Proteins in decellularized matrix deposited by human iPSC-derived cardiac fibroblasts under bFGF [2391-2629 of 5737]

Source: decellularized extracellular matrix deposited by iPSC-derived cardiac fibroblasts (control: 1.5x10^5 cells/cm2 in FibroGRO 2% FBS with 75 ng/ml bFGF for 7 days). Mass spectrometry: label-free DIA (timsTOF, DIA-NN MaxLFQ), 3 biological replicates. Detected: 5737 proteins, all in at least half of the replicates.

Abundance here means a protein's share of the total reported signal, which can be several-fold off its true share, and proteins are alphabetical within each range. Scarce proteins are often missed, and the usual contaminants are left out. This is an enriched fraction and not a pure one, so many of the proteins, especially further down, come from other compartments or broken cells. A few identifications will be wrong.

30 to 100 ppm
gene	protein id	protein name	usual location
ABT1	Q9ULW3	Activator of basal transcription 1	nucleus and nucleolus
ADAM9	Q13443	Disintegrin and metalloproteinase domain-containing protein 9	cell membrane and secreted
AGFG1	P52594	Arf-GAP domain and FG repeat-containing protein 1	nucleus and cytoplasmic vesicle
AK1	P00568	Adenylate kinase isoenzyme 1	cytoplasm
ALDH16A1	Q8IZ83	Aldehyde dehydrogenase family 16 member A1	
ALG6	Q9Y672	Dolichyl pyrophosphate Man9GlcNAc2 alpha-1,3-glucosyltransferase	endoplasmic reticulum
ANAPC4	Q9UJX5	Anaphase-promoting complex subunit 4	nucleus
ANKRD17	O75179	Ankyrin repeat domain-containing protein 17	cytoplasm and nucleus
ANTXR1	Q9H6X2	Anthrax toxin receptor 1	cell membrane and cell projection
AP1M1	Q9BXS5	AP-1 complex subunit mu-1	Golgi and cytoplasmic vesicle
ARFGAP3	Q9NP61	ADP-ribosylation factor GTPase-activating protein 3	cytoplasm and Golgi
ARHGEF1	Q92888	Rho guanine nucleotide exchange factor 1	cytoplasm and membrane
ARMCX2	Q7L311	Armadillo repeat-containing X-linked protein 2	mitochondrion
ATP2C1	P98194	Calcium-transporting ATPase type 2C member 1	Golgi
ATP6V0A2	Q9Y487	V-type proton ATPase 116 kDa subunit a 2	cell membrane and endosome membrane
ATRX	P46100	Transcriptional regulator ATRX	nucleus and chromosome
B4GALT1	P15291	Beta-1,4-galactosyltransferase 1	Golgi and cell membrane
BLVRA	P53004	Biliverdin reductase A	cytoplasm and cytosol
BPTF	Q12830	Nucleosome-remodeling factor subunit BPTF	cytoplasm and nucleus
BZW1	Q7L1Q6	eIF5-mimic protein 2	
C19orf47	Q8N9M1	Uncharacterized protein C19orf47	
C19orf53	Q9UNZ5	Leydig cell tumor 10 kDa protein homolog	
C1RL	Q9NZP8	Complement C1r subcomponent-like protein	secreted
C8orf33	Q9H7E9	UPF0488 protein C8orf33	
CAB39	Q9Y376	Calcium-binding protein 39	cytoplasm
CACNA2D1	P54289	Voltage-dependent calcium channel subunit alpha-2/delta-1	membrane and cell membrane
CAND2	O75155	Cullin-associated NEDD8-dissociated protein 2	nucleus
CCDC127	Q96BQ5	Coiled-coil domain-containing protein 127	
CD109	Q6YHK3	CD109 antigen	cell membrane
CDC42EP5	Q6NZY7	Cdc42 effector protein 5	endomembrane system and cytoplasm
CDH11	P55287	Cadherin-11	cell membrane
CDK1	P06493	Cyclin-dependent kinase 1	nucleus and cytoplasm
CDK5	Q00535	Cyclin-dependent kinase 5	cytoplasm and nucleus
CENPC	Q03188	Centromere protein C	nucleus and chromosome
CENPN	Q96H22	Centromere protein N	nucleus and chromosome
CEP41	Q9BYV8	Centrosomal protein of 41 kDa	cytoplasm and cytoskeleton
CHMP3	Q9Y3E7	Charged multivesicular body protein 3	cytoplasm and cytosol
CHMP6	Q96FZ7	Charged multivesicular body protein 6	endomembrane system and endosome membrane
CHST14	Q8NCH0	Carbohydrate sulfotransferase 14	Golgi
CLPX	O76031	ATP-dependent clpX-like chaperone, mitochondrial	mitochondrion
CNOT7	Q9UIV1	CCR4-NOT transcription complex subunit 7	nucleus and cytoplasm
COG7	P83436	Conserved oligomeric Golgi complex subunit 7	Golgi
COPG2	Q9UBF2	Coatomer subunit gamma-2	cytoplasm and cytosol
COPS2	P61201	COP9 signalosome complex subunit 2	cytoplasm and nucleus
COPS3	Q9UNS2	COP9 signalosome complex subunit 3	cytoplasm and nucleus
COPS4	Q9BT78	COP9 signalosome complex subunit 4	cytoplasm and nucleus
CSNK1G1	Q9HCP0	Casein kinase I isoform gamma-1	cytoplasm
CSTF1	Q05048	Cleavage stimulation factor subunit 1	nucleus
CTNNBL1	Q8WYA6	Beta-catenin-like protein 1	nucleus and cytoplasm
CUL5	Q93034	Cullin-5	nucleus
CYB5R1	Q9UHQ9	NADH-cytochrome b5 reductase 1	membrane
CYFIP2	Q96F07	Cytoplasmic FMR1-interacting protein 2	cytoplasm and nucleus
DCAKD	Q8WVC6	Dephospho-CoA kinase domain-containing protein	
DEFA1/DEFA3	P59665	Neutrophil defensin 1	secreted
DEGS1	O15121	Sphingolipid delta(4)-desaturase DES1	mitochondrion and endoplasmic reticulum
DHX16	O60231	Pre-mRNA-splicing factor ATP-dependent RNA helicase DHX16	nucleus and nucleoplasm
DMAP1	Q9NPF5	DNA methyltransferase 1-associated protein 1	nucleus and cytoplasm
DNAJC7	Q99615	DnaJ homolog subfamily C member 7	cytoplasm and nucleus
DPY19L1	Q2PZI1	Protein C-mannosyl-transferase DPY19L1	endoplasmic reticulum
DYNLT3	P51808	Dynein light chain Tctex-type 3	nucleus and cytoplasm
EGFR	P00533	Epidermal growth factor receptor	cell membrane and endoplasmic reticulum
EHMT2	Q96KQ7	Histone-lysine N-methyltransferase EHMT2	nucleus and chromosome
EIF1	P41567	Eukaryotic translation initiation factor 1	cytoplasm
EPS15L1	Q9UBC2	Epidermal growth factor receptor substrate 15-like 1	cell membrane and nucleus
EXOC4	Q96A65	Exocyst complex component 4	midbody and midbody ring
F10	P00742	Coagulation factor X	secreted
FAR1	Q8WVX9	Fatty acyl-CoA reductase 1	peroxisome
FDXR	P22570	NADPH:adrenodoxin oxidoreductase, mitochondrial	mitochondrion
FOCAD	Q5VW36	Focadhesin	cell junction and focal adhesion
G3BP2	Q9UN86	Ras GTPase-activating protein-binding protein 2	cytoplasm and stress granule
GALNT1	Q10472	Polypeptide N-acetylgalactosaminyltransferase 1	Golgi and secreted
GDF5	P43026	Growth/differentiation factor 5	secreted and cell membrane
GIT1	Q9Y2X7	ARF GTPase-activating protein GIT1	cytoplasm and synapse
GJC1	P36383	Gap junction gamma-1 protein	cell membrane and cell junction
GMPPA	Q96IJ6	Mannose-1-phosphate guanylyltransferase regulatory subunit alpha	cytoplasm
GNA13	Q14344	Guanine nucleotide-binding protein subunit alpha-13	cell membrane and melanosome
GNAQ	P50148	Guanine nucleotide-binding protein G(q) subunit alpha	cell membrane and Golgi
GOLGA4	Q13439	Golgin subfamily A member 4	cytoplasm and Golgi
GPR89A/GPR89B	B7ZAQ6	Golgi pH regulator A	Golgi
GSK3B	P49841	Glycogen synthase kinase-3 beta	cytoplasm and nucleus
GTF3C5	Q9Y5Q8	General transcription factor 3C polypeptide 5	nucleus
H6PD	O95479	GDH/6PGL endoplasmic bifunctional protein	endoplasmic reticulum
HBS1L	Q9Y450	HBS1-like protein	cytoplasm
HERC4	Q5GLZ8	Probable E3 ubiquitin-protein ligase HERC4	cytoplasm and cytosol
HGF	P14210	Hepatocyte growth factor	
HIRA	P54198	Protein HIRA	nucleus and pml body
HLA-F	P30511	HLA class I histocompatibility antigen, alpha chain F	cell membrane and early endosome membrane
HOOK3	Q86VS8	Protein Hook homolog 3	cytoplasm and cytoskeleton
HS3ST4	Q9Y661	Heparan sulfate glucosamine 3-O-sulfotransferase 4	Golgi
HSD17B11	Q8NBQ5	Estradiol 17-beta-dehydrogenase 11	endoplasmic reticulum and lipid droplet
HSPA14	Q0VDF9	Heat shock 70 kDa protein 14	cytoplasm and cytosol
HSPA4	P34932	Heat shock 70 kDa protein 4	cytoplasm
ITGA11	Q9UKX5	Integrin alpha-11	membrane
ITGB5	P18084	Integrin beta-5	cell membrane
IVD	P26440	Isovaleryl-CoA dehydrogenase, mitochondrial	mitochondrion
JAK1	P23458	Tyrosine-protein kinase JAK1	endomembrane system
LARP4B	Q92615	La-related protein 4B	cytoplasm and cytosol
LMAN2L	Q9H0V9	VIP36-like protein	endoplasmic reticulum and Golgi
LSM14B	Q9BX40	Protein LSM14 homolog B	cytoplasm and cytoplasmic ribonucleoprotein granule
LTV1	Q96GA3	Protein LTV1 homolog	cytoplasm
MAP7D3	Q8IWC1	MAP7 domain-containing protein 3	cytoplasm and cytoskeleton
MBNL1	Q9NR56	Muscleblind-like protein 1	nucleus and cytoplasm
MDH1	P40925	Malate dehydrogenase, cytoplasmic	cytoplasm and cytosol
MFAP1	P55081	Microfibrillar-associated protein 1	nucleus
MFF	Q9GZY8	Mitochondrial fission factor	mitochondrion and peroxisome
MIA3	Q5JRA6	Transport and Golgi organization protein 1 homolog	endoplasmic reticulum
MKKS	Q9HB66	Alternative protein MKKS	
MMP23B	O75900	Matrix metalloproteinase-23	endoplasmic reticulum and membrane
MMTAG2	Q9BU76	Multiple myeloma tumor-associated protein 2	
MMUT	P22033	Methylmalonyl-CoA mutase, mitochondrial	mitochondrion and cytoplasm
MRPL1	Q9BYD6	Large ribosomal subunit protein uL1m	mitochondrion
MRPL23	Q16540	Large ribosomal subunit protein uL23m	mitochondrion
MRPL38	Q96DV4	Large ribosomal subunit protein mL38	mitochondrion
MRPL58	Q14197	Large ribosomal subunit protein mL62	mitochondrion
MRPS12	O15235	Small ribosomal subunit protein uS12m	mitochondrion
MRPS26	Q9BYN8	Small ribosomal subunit protein mS26	mitochondrion
MRPS31	Q92665	Small ribosomal subunit protein mS31	mitochondrion
MRPS6	P82932	Small ribosomal subunit protein bS6m	mitochondrion
MRRF	Q96E11	Ribosome-recycling factor, mitochondrial	mitochondrion
MT-CYB	P00156	Cytochrome b	mitochondrion
MTCL2	O94964	Microtubule cross-linking factor 2	cytoplasm and cytoskeleton
MVD	P53602	Diphosphomevalonate decarboxylase	cytoplasm
MYEF2	Q9P2K5	Myelin expression factor 2	nucleus
NAP1L4	Q99733	Nucleosome assembly protein 1-like 4	nucleus and cytoplasm
NDUFA7	O95182	NADH dehydrogenase [ubiquinone] 1 alpha subcomplex subunit 7	mitochondrion
NF2	P35240	Merlin	cell projection and filopodium membrane
NIPSNAP3A	Q9UFN0	Protein NipSnap homolog 3A	cytoplasm and cytosol
NPLOC4	Q8TAT6	Nuclear protein localization protein 4 homolog	cytoplasm and cytosol
NSUN5	Q96P11	28S rRNA (cytosine-C(5))-methyltransferase	nucleus and nucleolus
NUDT4	Q9NZJ9	Diphosphoinositol polyphosphate phosphohydrolase 2	cytoplasm
OAT	P04181	Ornithine aminotransferase, mitochondrial	mitochondrion
OCRL	Q01968	Inositol polyphosphate 5-phosphatase OCRL	cytoplasmic vesicle and phagosome membrane
ORM1	P02763	Alpha-1-acid glycoprotein 1	secreted
PAPOLA	P51003	Poly(A) polymerase alpha	cytoplasm and nucleus
PARK7	Q99497	Parkinson disease protein 7	cell membrane and cytoplasm
PBDC1	Q9BVG4	Protein PBDC1	
PCM1	Q15154	Pericentriolar material 1 protein	cytoplasm and cytoskeleton
PDIA4	P13667	Protein disulfide-isomerase A4	endoplasmic reticulum and melanosome
PDLIM3	Q53GG5	PDZ and LIM domain protein 3	cytoplasm and myofibril
PEAK1	Q9H792	Inactive tyrosine-protein kinase PEAK1	cytoplasm and cytoskeleton
PELO	Q9BRX2	Protein pelota homolog	cytoplasm
PHC2	Q8IXK0	Polyhomeotic-like protein 2	nucleus
PHF5A	Q7RTV0	PHD finger-like domain-containing protein 5A	nucleus
PI4K2A	Q9BTU6	Phosphatidylinositol 4-kinase type 2-alpha	Golgi and membrane raft
PIGT	Q969N2	GPI-anchor transamidase component PIGT	endoplasmic reticulum
PIGU	Q9H490	GPI-anchor transamidase component PIGU	endoplasmic reticulum
PIP4P1	Q86T03	Type 1 phosphatidylinositol 4,5-bisphosphate 4-phosphatase	late endosome membrane and lysosome
PITRM1	Q5JRX3	Presequence protease, mitochondrial	mitochondrion
PKN2	Q16513	Serine/threonine-protein kinase N2	cytoplasm and nucleus
PLAU	P00749	Urokinase-type plasminogen activator	secreted
PMPCA	Q10713	Mitochondrial-processing peptidase subunit alpha	mitochondrion
PMPCB	O75439	Mitochondrial-processing peptidase subunit beta	mitochondrion
POGLUT1	Q8NBL1	Protein O-glucosyltransferase 1	endoplasmic reticulum
POLR2G	P62487	DNA-directed RNA polymerase II subunit RPB7	nucleus
PON2	Q15165	Serum paraoxonase/arylesterase 2	membrane
PRG4	Q92954	Proteoglycan 4	secreted
PRKAR1A	P10644	cAMP-dependent protein kinase type I-alpha regulatory subunit	cell membrane
PRPF3	O43395	U4/U6 small nuclear ribonucleoprotein Prp3	nucleus
PRPF38A	Q8NAV1	Pre-mRNA-splicing factor 38A	nucleus
PRPS1	P60891	Ribose-phosphate pyrophosphokinase 1	
PSMB5	P28074	Proteasome subunit beta type-5	cytoplasm and nucleus
PSMD5	Q16401	26S proteasome non-ATPase regulatory subunit 5	
PSME3	P61289	Proteasome activator complex subunit 3	nucleus and cytoplasm
PTPMT1	Q8WUK0	Phosphatidylglycerophosphatase and protein-tyrosine phosphatase 1	mitochondrion
RAB1B	Q9H0U4	Ras-related protein Rab-1B	cytoplasm and membrane
RAB3A	P20336	Ras-related protein Rab-3A	cytoplasm and cytosol
RANBP1	P43487	Ran-specific GTPase-activating protein	
RASA3	Q14644	Ras GTPase-activating protein 3	cell membrane
RBBP7	Q16576	Histone-binding protein RBBP7	nucleus
RBFA	Q8N0V3	Putative ribosome-binding factor A, mitochondrial	mitochondrion
RBFOX2	O43251	RNA binding protein fox-1 homolog 2	nucleus and cytoplasm
RBM26	Q5T8P6	RNA-binding protein 26	
RBPMS	Q93062	RNA-binding protein with multiple splicing	nucleus and cytoplasm
RDX	P35241	Radixin	cell membrane and cytoplasm
RFC4	P35249	Replication factor C subunit 4	nucleus
RIN1	Q13671	Ras and Rab interactor 1	cytoplasm and membrane
RNF213	Q63HN8	E3 ubiquitin-protein ligase RNF213	cytoplasm and cytosol
RNPEP	Q9H4A4	Aminopeptidase B	secreted
ROCK1	Q13464	Rho-associated protein kinase 1	cytoplasm and cytoskeleton
RTN3	O95197	Reticulon-3	endoplasmic reticulum and Golgi
SACS	Q9NZJ4	Sacsin	cytoplasm
SAR1A	Q9NR31	Small COPII coat GTPase SAR1A	endoplasmic reticulum and Golgi
SBF1	O95248	Myotubularin-related protein 5	cytoplasm and perinuclear region
SENP3	Q9H4L4	Sentrin-specific protease 3	nucleus and nucleolus
SEPTIN10	Q9P0V9	Septin-10	cytoplasm and cytoskeleton
SEPTIN5	Q99719	Septin-5	cytoplasm and cytoskeleton
SETD3	Q86TU7	Actin-histidine N-methyltransferase	cytoplasm and nucleus
SGSH	P51688	N-sulphoglucosamine sulphohydrolase	lysosome
SH3GLB1	Q9Y371	Endophilin-B1	cytoplasm and Golgi
SHC1	P29353	SHC-transforming protein 1	cytoplasm and cell junction
SKIC3	Q6PGP7	Superkiller complex protein 3	cytoplasm and nucleus
SLC27A1	Q6PCB7	Long-chain fatty acid transport protein 1	cell membrane and endomembrane system
SLC33A1	O00400	Acetyl-coenzyme A transporter 1	endoplasmic reticulum
SLC35E1	Q96K37	Solute carrier family 35 member E1	membrane
SLC38A2	Q96QD8	Sodium-coupled neutral amino acid symporter 2	cell membrane
SLC7A5	Q01650	Large neutral amino acids transporter small subunit 1	apical cell membrane and cell membrane
SMAP2	Q8WU79	Stromal membrane-associated protein 2	cytoplasm
SMARCD2	Q92925	SWI/SNF-related matrix-associated actin-dependent regulator of chromatin subfamily D member 2	nucleus
SMC5	Q8IY18	Structural maintenance of chromosomes protein 5	nucleus and chromosome
SNED1	Q8TER0	Sushi, nidogen and EGF-like domain-containing protein 1	secreted and extracellular space
SPTY2D1	Q68D10	Protein SPT2 homolog	nucleus and nucleolus
SRBD1	Q8N5C6	S1 RNA-binding domain-containing protein 1	
STRN3	Q13033	Striatin-3	cytoplasm and membrane
STUB1	Q9UNE7	E3 ubiquitin-protein ligase CHIP	cytoplasm and nucleus
STX12	Q86Y82	Syntaxin-12	endosome membrane and Golgi
STXBP1	P61764	Syntaxin-binding protein 1	cytoplasm and cytosol
SUPV3L1	Q8IYB8	ATP-dependent RNA helicase SUPV3L1, mitochondrial	nucleus and mitochondrion
TAOK1	Q7L7X3	Serine/threonine-protein kinase TAO1	cytoplasm
TAX1BP3	O14907	Tax1-binding protein 3	cytoplasm and nucleus
TBCD	Q9BTW9	Tubulin-specific chaperone D	cell junction and tight junction
THEM6	Q8WUY1	Protein THEM6	secreted
THOC6	Q86W42	THO complex subunit 6	nucleus
THOC7	Q6I9Y2	THO complex subunit 7	cytoplasm and nucleus
TIMP2	P16035	Metalloproteinase inhibitor 2	secreted
TMED3	Q9Y3Q3	Transmembrane emp24 domain-containing protein 3	endoplasmic reticulum and Golgi
TNFRSF6B	O95407	Tumor necrosis factor receptor superfamily member 6B	secreted
TNPO3	Q9Y5L0	Transportin-3	nucleus and cytoplasm
TRA2A	Q13595	Transformer-2 protein homolog alpha	nucleus
TRIP11	Q15643	Thyroid receptor-interacting protein 11	Golgi and cytoplasm
TRMT10C	Q7L0Y3	tRNA methyltransferase 10 homolog C	mitochondrion
TRRAP	Q9Y4A5	Transformation/transcription domain-associated protein	nucleus
TSKU	Q8WUA8	Tsukushi	secreted
TTYH3	Q9C0H2	Protein tweety homolog 3	cell membrane
UBAP2	Q5T6F2	Ubiquitin-associated protein 2	nucleus and chromosome
UBASH3B	Q8TF42	Ubiquitin-associated and SH3 domain-containing protein B	cytoplasm and nucleus
UBFD1	O14562	Ubiquitin domain-containing protein UBFD1	
UBP1	Q9NZI7	Upstream-binding protein 1	nucleus
UPF2	Q9HAU5	Regulator of nonsense transcripts 2	cytoplasm and perinuclear region
USP36	Q9P275	Ubiquitin carboxyl-terminal hydrolase 36	nucleus and nucleolus
USP39	Q53GS9	Ubiquitin carboxyl-terminal hydrolase 39	nucleus
VPS25	Q9BRG1	Vacuolar protein-sorting-associated protein 25	cytoplasm and endosome membrane
WASH6P	Q9NQA3	WAS protein family homolog 6	early endosome membrane and recycling endosome membrane
WASHC4	Q2M389	WASH complex subunit 4	early endosome
XPNPEP3	Q9NQH7	Xaa-Pro aminopeptidase 3	mitochondrion and cytoplasm
XPOT	O43592	Exportin-T	nucleus and cytoplasm
ZDHHC13	Q8IUH4	Palmitoyltransferase ZDHHC13	Golgi and cytoplasmic vesicle membrane
ZNF598	Q86UK7	E3 ubiquitin-protein ligase ZNF598	cytoplasm and cytosol
ZNF622	Q969S3	Cytoplasmic 60S subunit biogenesis factor ZNF622	cytoplasm and nucleus
ZW10	O43264	Centromere/kinetochore protein zw10 homolog	cytoplasm and endoplasmic reticulum